**mrp4 – Small ribosomal subunit protein uS2m, Schizosaccharomyces pombe**

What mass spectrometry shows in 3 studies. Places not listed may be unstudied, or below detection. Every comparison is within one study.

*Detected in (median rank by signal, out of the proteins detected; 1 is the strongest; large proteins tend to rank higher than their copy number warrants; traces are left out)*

cultured cells: rank 1300 of 2400 (2 studies, 530 to 2000)

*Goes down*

fission yeast p41-nmt1:slp1 cells grown in EMM; thiamine (4 h, slp1 repression) vs 0 h: 1.5x (n=4)
fission yeast p41-nmt1:slp1 cells grown in EMM; thiamine (5 h, slp1 repression) vs 0 h: 1.8x (n=4)
fission yeast p41-nmt1:slp1 cells grown in EMM; thiamine (6 h, slp1 repression) vs 0 h: 1.6x (n=4)